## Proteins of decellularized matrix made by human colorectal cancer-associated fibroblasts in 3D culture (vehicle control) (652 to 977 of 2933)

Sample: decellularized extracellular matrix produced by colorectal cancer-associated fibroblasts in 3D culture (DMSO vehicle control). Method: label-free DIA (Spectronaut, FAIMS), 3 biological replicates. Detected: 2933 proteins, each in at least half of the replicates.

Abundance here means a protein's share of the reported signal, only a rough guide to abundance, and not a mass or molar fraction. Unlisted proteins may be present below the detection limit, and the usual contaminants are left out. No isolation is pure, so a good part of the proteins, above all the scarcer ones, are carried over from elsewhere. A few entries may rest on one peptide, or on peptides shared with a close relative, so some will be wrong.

| rank | gene name | accession | share (ppm) |
| --- | --- | --- | --- |
| 652 | CDH13 | P55290 | 100 |
| 653 | EIF4G1 | Q04637 | 100 |
| 654 | AHCYL1 | O43865 | 100 |
| 655 | VPS33A | Q96AX1 | 100 |
| 656 | MRPL43 | Q8N983 | 100 |
| 657 | MRPL45 | Q9BRJ2 | 100 |
| 658 | WARS1 | P23381 | 100 |
| 659 | DDX1 | Q92499 | 100 |
| 660 | MRPL4 | Q9BYD3 | 100 |
| 661 | NEXN | Q0ZGT2 | 100 |
| 662 | CD14 | P08571 | 100 |
| 663 | POM121C | A8CG34 | 100 |
| 664 | IGF2BP3 | O00425 | 100 |
| 665 | SFRP1 | Q8N474 | 100 |
| 666 | LYN | P07948 | 100 |
| 667 | NOP16 | Q9Y3C1 | 100 |
| 668 | MFAP2 | P55001 | 100 |
| 669 | SLC25A11 | Q02978 | 100 |
| 670 | MAP7D1 | Q3KQU3 | 99 |
| 671 | TOP2B | Q02880 | 99 |
| 672 | TRAM1 | Q15629 | 99 |
| 673 | TOP2A | P11388 | 98 |
| 674 | CHPF2 | Q9P2E5 | 98 |
| 675 | MCM5 | P33992 | 98 |
| 676 | SLFN5 | Q08AF3 | 98 |
| 677 | TLN1 | Q9Y490 | 98 |
| 678 | NPM1 | P06748 | 98 |
| 679 | MAP2 | P11137 | 97 |
| 680 | LGALS8 | O00214 | 97 |
| 681 | FOXK1 | P85037 | 97 |
| 682 | KIAA2013 | Q8IYS2 | 97 |
| 683 | TWNK | Q96RR1 | 97 |
| 684 | TRMT1 | Q9NXH9 | 97 |
| 685 | HNRNPR | O43390 | 96 |
| 686 | ABLIM3 | O94929 | 96 |
| 687 | RDH14 | Q9HBH5 | 96 |
| 688 | HNRNPUL1 | Q9BUJ2 | 95 |
| 689 | PHGDH | O43175 | 95 |
| 690 | TGFB1 | P01137 | 95 |
| 691 | ITGA3 | P26006 | 95 |
| 692 | SERPINH1 | P50454 | 95 |
| 693 | ALDH1A1 | P00352 | 94 |
| 694 | EIF2B4 | Q9UI10 | 94 |
| 695 | IGF2BP2 | Q9Y6M1 | 94 |
| 696 | RPS21 | P63220 | 94 |
| 697 | IMP4 | Q96G21 | 94 |
| 698 | MRPL22 | Q9NWU5 | 93 |
| 699 | RBM33 | Q96EV2 | 93 |
| 700 | DDX50 | Q9BQ39 | 93 |
| 701 | CAPZA1 | P52907 | 93 |
| 702 | SON | P18583 | 93 |
| 703 | MGST3 | O14880 | 92 |
| 704 | PCCA | P05165 | 92 |
| 705 | MGST1 | P10620 | 92 |
| 706 | HK2 | P52789 | 92 |
| 707 | MRGPRF | Q96AM1 | 91 |
| 708 | ACOT9 | Q9Y305 | 91 |
| 709 | NDUFA12 | Q9UI09 | 91 |
| 710 | FUT8 | Q9BYC5 | 90 |
| 711 | ATP1A1 | P05023 | 90 |
| 712 | GCLM | P48507 | 90 |
| 713 | GNAS | P63092 | 90 |
| 714 | ALYREF | Q86V81 | 90 |
| 715 | IDH1 | O75874 | 90 |
| 716 | GPC1 | P35052 | 89 |
| 717 | POLD1 | P28340 | 89 |
| 718 | DAPK3 | O43293 | 89 |
| 719 | PREB | Q9HCU5 | 89 |
| 720 | ATP6V0D1 | P61421 | 89 |
| 721 | TRIOBP | Q9H2D6 | 89 |
| 722 | NOB1 | Q9ULX3 | 89 |
| 723 | EHD4 | Q9H223 | 89 |
| 724 | CTBP2 | P56545 | 89 |
| 725 | SRSF1 | Q07955 | 89 |
| 726 | CD55 | P08174 | 88 |
| 727 | PLEKHA6 | Q9Y2H5 | 88 |
| 728 | TAPBP | O15533 | 88 |
| 729 | NOLC1 | Q14978 | 88 |
| 730 | MRPS12 | O15235 | 88 |
| 731 | OAT | P04181 | 88 |
| 732 | MOV10 | Q9HCE1 | 87 |
| 733 | PSMC4 | P43686 | 87 |
| 734 | METRNL | Q641Q3 | 87 |
| 735 | CSNK2B | P67870 | 87 |
| 736 | ATP2B4 | P23634 | 87 |
| 737 | SRPRA | P08240 | 87 |
| 738 | ERGIC1 | Q969X5 | 87 |
| 739 | PCNT | O95613 | 87 |
| 740 | NTPCR | Q9BSD7 | 87 |
| 741 | SEC24C | P53992 | 87 |
| 742 | SEC61B | P60468 | 86 |
| 743 | TST | Q16762 | 86 |
| 744 | GCN1 | Q92616 | 86 |
| 745 | ARF5 | P84085 | 86 |
| 746 | DDX56 | Q9NY93 | 86 |
| 747 | RRP9 | O43818 | 86 |
| 748 | KIF5B | P33176 | 86 |
| 749 | RAB34 | Q9BZG1 | 86 |
| 750 | SPON2 | Q9BUD6 | 86 |
| 751 | AIMP1 | Q12904 | 86 |
| 752 | SFXN1 | Q9H9B4 | 85 |
| 753 | EIF3A | Q14152 | 85 |
| 754 | POLR2A | P24928 | 85 |
| 755 | CSNK2A2 | P19784 | 85 |
| 756 | TOR4A | Q9NXH8 | 85 |
| 757 | QARS1 | P47897 | 85 |
| 758 | SPTLC1 | O15269 | 84 |
| 759 | PNPLA6 | Q8IY17 | 84 |
| 760 | CEMIP | Q8WUJ3 | 84 |
| 761 | ZNF326 | Q5BKZ1 | 84 |
| 762 | COLEC12 | Q5KU26 | 84 |
| 763 | WDR1 | O75083 | 84 |
| 764 | PLSCR1 | O15162 | 84 |
| 765 | MUL1 | Q969V5 | 83 |
| 766 | SF1 | Q15637 | 83 |
| 767 | PDIA3 | P30101 | 83 |
| 768 | TLCD3A | Q8TBR7 | 83 |
| 769 | TECR | Q9NZ01 | 83 |
| 770 | SNW1 | Q13573 | 83 |
| 771 | EMC2 | Q15006 | 82 |
| 772 | PHLDB2 | Q86SQ0 | 82 |
| 773 | TPM1 | P09493 | 82 |
| 774 | SORBS3 | O60504 | 82 |
| 775 | ACLY | P53396 | 82 |
| 776 | WDR43 | Q15061 | 82 |
| 777 | NOL6 | Q9H6R4 | 82 |
| 778 | CTNNB1 | P35222 | 82 |
| 779 | S100A9 | P06702 | 82 |
| 780 | LMF2 | Q9BU23 | 81 |
| 781 | PSMB4 | P28070 | 81 |
| 782 | SKIC8 | Q9GZS3 | 81 |
| 783 | SMTN | P53814 | 81 |
| 784 | BLVRA | P53004 | 81 |
| 785 | STAT1 | P42224 | 81 |
| 786 | CAPZA2 | P47755 | 81 |
| 787 | SAFB2 | Q14151 | 81 |
| 788 | LMAN1 | P49257 | 81 |
| 789 | CPNE8 | Q86YQ8 | 81 |
| 790 | GAA | P10253 | 80 |
| 791 | LONP1 | P36776 | 80 |
| 792 | MRPS23 | Q9Y3D9 | 80 |
| 793 | TUBB6 | Q9BUF5 | 80 |
| 794 | ASCC3 | Q8N3C0 | 80 |
| 795 | UTP3 | Q9NQZ2 | 79 |
| 796 | C8orf33 | Q9H7E9 | 79 |
| 797 | RAB2A | P61019 | 79 |
| 798 | ESYT1 | Q9BSJ8 | 79 |
| 799 | U2AF2 | P26368 | 79 |
| 800 | XRCC6 | P12956 | 79 |
| 801 | ETHE1 | O95571 | 79 |
| 802 | PRRC2B | Q5JSZ5 | 78 |
| 803 | RHOT1 | Q8IXI2 | 78 |
| 804 | PABPC1 | P11940 | 78 |
| 805 | FHL2 | Q14192 | 78 |
| 806 | ESYT2 | A0FGR8 | 78 |
| 807 | PRPF8 | Q6P2Q9 | 78 |
| 808 | SRRM2 | Q9UQ35 | 78 |
| 809 | PRNP | P04156 | 78 |
| 810 | DKC1 | O60832 | 78 |
| 811 | NDUFS7 | O75251 | 78 |
| 812 | VASP | P50552 | 77 |
| 813 | PTPN1 | P18031 | 77 |
| 814 | RAB14 | P61106 | 77 |
| 815 | PAPSS1 | O43252 | 77 |
| 816 | EIF4G2 | P78344 | 77 |
| 817 | SENP3 | Q9H4L4 | 77 |
| 818 | SEC24B | O95487 | 77 |
| 819 | CLCN7 | P51798 | 77 |
| 820 | MRPL41 | Q8IXM3 | 77 |
| 821 | PTK2 | Q05397 | 77 |
| 822 | LUZP1 | Q86V48 | 77 |
| 823 | XPNPEP2 | O43895 | 76 |
| 824 | LGALS3BP | Q08380 | 76 |
| 825 | ARL1 | P40616 | 76 |
| 826 | SEC62 | Q99442 | 76 |
| 827 | UTP4 | Q969X6 | 76 |
| 828 | TAGLN2 | P37802 | 76 |
| 829 | ZNF622 | Q969S3 | 76 |
| 830 | COPG1 | Q9Y678 | 76 |
| 831 | G3BP1 | Q13283 | 76 |
| 832 | DDX6 | P26196 | 76 |
| 833 | NUP153 | P49790 | 76 |
| 834 | RPL12 | P30050 | 75 |
| 835 | NPEPPS | P55786 | 75 |
| 836 | PLOD3 | O60568 | 75 |
| 837 | ATP5F1C | P36542 | 75 |
| 838 | PRRC2C | Q9Y520 | 75 |
| 839 | NOC3L | Q8WTT2 | 75 |
| 840 | HSPB8 | Q9UJY1 | 75 |
| 841 | KCMF1 | Q9P0J7 | 75 |
| 842 | STOML2 | Q9UJZ1 | 75 |
| 843 | CDC42EP1 | Q00587 | 75 |
| 844 | ACAD9 | Q9H845 | 75 |
| 845 | TMED9 | Q9BVK6 | 74 |
| 846 | GTPBP4 | Q9BZE4 | 74 |
| 847 | CCAR1 | Q8IX12 | 74 |
| 848 | MRPL24 | Q96A35 | 74 |
| 849 | SEC24A | O95486 | 74 |
| 850 | PTDSS1 | P48651 | 74 |
| 851 | GFM1 | Q96RP9 | 73 |
| 852 | SSR1 | P43307 | 73 |
| 853 | PIK3R4 | Q99570 | 73 |
| 854 | RBM27 | Q9P2N5 | 73 |
| 855 | AAAS | Q9NRG9 | 73 |
| 856 | PGD | P52209 | 72 |
| 857 | IKBIP | Q70UQ0 | 72 |
| 858 | RMDN3 | Q96TC7 | 72 |
| 859 | HNRNPL | P14866 | 72 |
| 860 | RBM39 | Q14498 | 72 |
| 861 | SEPTIN2 | Q15019 | 72 |
| 862 | EPHX1 | P07099 | 72 |
| 863 | MRPS18A | Q9NVS2 | 72 |
| 864 | COX6B1 | P14854 | 72 |
| 865 | EBP | Q15125 | 72 |
| 866 | ARCN1 | P48444 | 72 |
| 867 | CBR1 | P16152 | 72 |
| 868 | TERT | O14746 | 72 |
| 869 | IRF9 | Q00978 | 72 |
| 870 | IFIT1 | P09914 | 72 |
| 871 | PUS1 | Q9Y606 | 72 |
| 872 | MTCL1 | Q9Y4B5 | 72 |
| 873 | OXA1L | Q15070 | 72 |
| 874 | MPG | P29372 | 71 |
| 875 | TARDBP | Q13148 | 71 |
| 876 | MTA2 | O94776 | 71 |
| 877 | CYC1 | P08574 | 71 |
| 878 | SDHB | P21912 | 71 |
| 879 | AHNAK | Q09666 | 71 |
| 880 | PSMD2 | Q13200 | 71 |
| 881 | PRSS12 | P56730 | 71 |
| 882 | NIPSNAP1 | Q9BPW8 | 71 |
| 883 | TMEM50A | O95807 | 71 |
| 884 | RALB | P11234 | 71 |
| 885 | PDHB | P11177 | 71 |
| 886 | LDB1 | Q86U70 | 70 |
| 887 | TCERG1 | O14776 | 70 |
| 888 | MAPK3 | P27361 | 70 |
| 889 | EMC1 | Q8N766 | 70 |
| 890 | RAB18 | Q9NP72 | 70 |
| 891 | HNRNPH3 | P31942 | 70 |
| 892 | MAP1B | P46821 | 70 |
| 893 | MPDU1 | O75352 | 70 |
| 894 | TRIM32 | Q13049 | 69 |
| 895 | PRDX4 | Q13162 | 69 |
| 896 | ADAMTS5 | Q9UNA0 | 69 |
| 897 | SEC31A | O94979 | 69 |
| 898 | POLR2B | P30876 | 69 |
| 899 | MAP3K20 | Q9NYL2 | 69 |
| 900 | RAB10 | P61026 | 69 |
| 901 | SMCHD1 | A6NHR9 | 69 |
| 902 | EBNA1BP2 | Q99848 | 69 |
| 903 | KPNA6 | O60684 | 69 |
| 904 | CLIC1 | O00299 | 69 |
| 905 | PNKP | Q96T60 | 69 |
| 906 | IDH3B | O43837 | 68 |
| 907 | SAR1A | Q9NR31 | 68 |
| 908 | WDR46 | O15213 | 68 |
| 909 | ABCF1 | Q8NE71 | 68 |
| 910 | TUSC3 | Q13454 | 68 |
| 911 | DDX23 | Q9BUQ8 | 68 |
| 912 | POR | P16435 | 68 |
| 913 | KANK2 | Q63ZY3 | 68 |
| 914 | PUM1 | Q14671 | 68 |
| 915 | CEP170 | Q5SW79 | 68 |
| 916 | CAPRIN1 | Q14444 | 68 |
| 917 | UTRN | P46939 | 68 |
| 918 | UPF1 | Q92900 | 68 |
| 919 | NNT | Q13423 | 68 |
| 920 | NDUFS5 | O43920 | 67 |
| 921 | ZC3HAV1 | Q7Z2W4 | 67 |
| 922 | DHX15 | O43143 | 67 |
| 923 | CEP131 | Q9UPN4 | 67 |
| 924 | TGFB2 | P61812 | 67 |
| 925 | TXN | P10599 | 67 |
| 926 | LPAR1 | Q92633 | 67 |
| 927 | SURF4 | O15260 | 67 |
| 928 | AHSA1 | O95433 | 67 |
| 929 | XRCC5 | P13010 | 67 |
| 930 | GHITM | Q9H3K2 | 67 |
| 931 | TMEM201 | Q5SNT2 | 67 |
| 932 | AKT1 | P31749 | 67 |
| 933 | SEC11A | P67812 | 67 |
| 934 | BCAP31 | P51572 | 66 |
| 935 | GPC6 | Q9Y625 | 66 |
| 936 | WDR3 | Q9UNX4 | 66 |
| 937 | PFN2 | P35080 | 66 |
| 938 | FARSB | Q9NSD9 | 66 |
| 939 | EIF4E | P06730 | 66 |
| 940 | SYNM | O15061 | 66 |
| 941 | SLC25A4 | P12235 | 66 |
| 942 | MRTO4 | Q9UKD2 | 66 |
| 943 | MAP3K3 | Q99759 | 66 |
| 944 | CYB5R1 | Q9UHQ9 | 65 |
| 945 | PPM1F | P49593 | 65 |
| 946 | NCL | P19338 | 65 |
| 947 | MYO6 | Q9UM54 | 65 |
| 948 | EIF2B5 | Q13144 | 65 |
| 949 | ATAD3B | Q5T9A4 | 65 |
| 950 | AP3D1 | O14617 | 65 |
| 951 | PMPCB | O75439 | 65 |
| 952 | NDUFS3 | O75489 | 65 |
| 953 | TIMP3 | P35625 | 64 |
| 954 | SRI | P30626 | 64 |
| 955 | CCDC168 | Q8NDH2 | 64 |
| 956 | ANXA6 | P08133 | 64 |
| 957 | SBDS | Q9Y3A5 | 64 |
| 958 | TM9SF3 | Q9HD45 | 64 |
| 959 | SVIL | O95425 | 64 |
| 960 | SNTB2 | Q13425 | 64 |
| 961 | SCAF11 | Q99590 | 64 |
| 962 | GIGYF2 | Q6Y7W6 | 64 |
| 963 | ATXN2 | Q99700 | 64 |
| 964 | MRPS21 | P82921 | 63 |
| 965 | ANXA1 | P04083 | 63 |
| 966 | CAVIN2 | O95810 | 63 |
| 967 | RRAS2 | P62070 | 63 |
| 968 | ARFGAP2 | Q8N6H7 | 63 |
| 969 | DHRS1 | Q96LJ7 | 63 |
| 970 | PLSCR3 | Q9NRY6 | 63 |
| 971 | RDH10 | Q8IZV5 | 63 |
| 972 | FUBP1 | Q96AE4 | 63 |
| 973 | B3GALT6 | Q96L58 | 62 |
| 974 | STT3B | Q8TCJ2 | 62 |
| 975 | PHF1 | O43189 | 62 |
| 976 | CELSR3 | Q9NYQ7 | 62 |
| 977 | GBE1 | Q04446 | 62 |